## PE 18:2_20:4

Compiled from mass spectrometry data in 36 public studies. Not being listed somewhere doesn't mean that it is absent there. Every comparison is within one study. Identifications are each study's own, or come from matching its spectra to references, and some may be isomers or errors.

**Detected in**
- blood plasma (Homo sapiens): 3 studies
- liver (Mus musculus): 3 studies
- left ventricle (Homo sapiens): 2 studies
- basal ganglia (Mus musculus): 2 studies
- cerebellum (Mus musculus): 2 studies
- cerebral cortex (Mus musculus): 2 studies
- hippocampus (Mus musculus): 2 studies
- hypothalamus (Mus musculus): 2 studies
- medulla (Mus musculus): 2 studies
- midbrain (Mus musculus): 2 studies
- olfactory bulb (Mus musculus): 2 studies
- pons (Mus musculus): 2 studies
- thalamus (Mus musculus): 2 studies
- heart (Mus musculus): 2 studies
- right ventricle (Ovis aries): 2 studies
- skeletal muscle (Danio rerio): 1 study
- whole body (Haemonchus contortus): 1 study
- dried blood spots (Homo sapiens): 1 study
- blood serum (Homo sapiens): 1 study
- skeletal muscle (Homo sapiens): 1 study
- tongue (Homo sapiens): 1 study
- subcutaneous adipose tissue (Homo sapiens): 1 study
- visceral adipose tissue (Homo sapiens): 1 study
- aortic valve (Homo sapiens): 1 study
- U2OS cells (Homo sapiens): 1 study
- MCF-7 cells (Homo sapiens): 1 study
- T-47D cells (Homo sapiens): 1 study
- A549 cells (Homo sapiens): 1 study
- MIA PaCa-2 cells (Homo sapiens): 1 study
- PANC-1 cells (Homo sapiens): 1 study
- liver (Macaca fascicularis): 1 study
- blood serum (Macaca fascicularis): 1 study
- hepatic portal vein serum (Macaca fascicularis): 1 study
- skeletal muscle (Mus musculus): 1 study
- blood plasma (Mus musculus): 1 study
- bone marrow-derived macrophages (Mus musculus): 1 study
- lung airways (Mus musculus): 1 study
- bone marrow myeloid cells (Mus musculus): 1 study
- mPDAC1 cells (Mus musculus): 1 study
- pancreatic cancer cells (Mus musculus): 1 study
- blood serum (Rattus norvegicus): 1 study
- hippocampus (Rattus norvegicus): 1 study
- gastrocnemius muscle (Rattus norvegicus): 1 study
- heart (Rattus norvegicus): 1 study
- kidney (Rattus norvegicus): 1 study
- lung (Rattus norvegicus): 1 study
- liver (Rattus norvegicus): 1 study
- brown adipose tissue (Rattus norvegicus): 1 study
- optic chiasm (Xenopus laevis): 1 study

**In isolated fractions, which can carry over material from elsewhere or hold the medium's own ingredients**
- heart, mitochondria (Mus musculus): 1 study
- skeletal muscle, mitochondria (Mus musculus): 1 study

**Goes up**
- bone marrow-derived macrophages from male C57BL/6J mice; acetylated LDL preload vs untreated: 3.6-fold (n=4)
- bone marrow-derived macrophages from male C57BL/6J mice; TLR7 ligand (48 h) vs no ligand, both preloaded with acetylated LDL: 2-fold (n=4)
- bone marrow-derived macrophages from male C57BL/6J mice; TLR9 ligand (48 h) vs no ligand, both preloaded with acetylated LDL: 2.2-fold (n=4)
- bone marrow-derived macrophages differentiated in culture from C57BL/6J mice; TLR7 ligand (24 h) vs untreated: 1.8-fold (n=4)
- bone marrow-derived macrophages from C57BL/6J mice, wild-type; TLR4 ligand plus interferon-gamma vs untreated: 1.5-fold (n=4)
- liver of pregnant mice at gestational day 17; LPS (5 h) vs vehicle: 1.5-fold (n=7)
- human MCF-7 breast cancer cells; giredestrant (7 days) vs DMSO: 1.6-fold (n=4)
- KrasG12D; Trp53-null mouse pancreatic ductal adenocarcinoma cells (mPDAC1) cultured in RPMI-1640; lipid-depleted vs lipid-replete serum, in RPMI: 2.9-fold (n=3)
- KrasG12D; Trp53-null mouse pancreatic ductal adenocarcinoma cells (mPDAC1) cultured in TIFM; lipid-depleted vs lipid-replete serum, in TIFM: 2.7-fold (n=3)
- human T-47D breast cancer cells; giredestrant (1 nM, 7 days) vs DMSO: 1.7-fold (n=4)
- human T-47D breast cancer cells; palbociclib (200 nM, 7 days) vs DMSO: 1.8-fold (n=4)
- human T-47D breast cancer cells; giredestrant plus palbociclib (7 days) vs DMSO: 2.8-fold (n=4)

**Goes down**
- EDTA blood plasma of 10-month-old male db/m mice; night (ZT17) vs day (ZT5) in db/m mice: 3-fold (n=3)
- liver of adult male mice; chronic 10% CCl4 vs olive oil control: 3.1-fold (n=6)
- liver of adult male mice; acute 5% CCl4 vs olive oil control: 1.8-fold (n=6)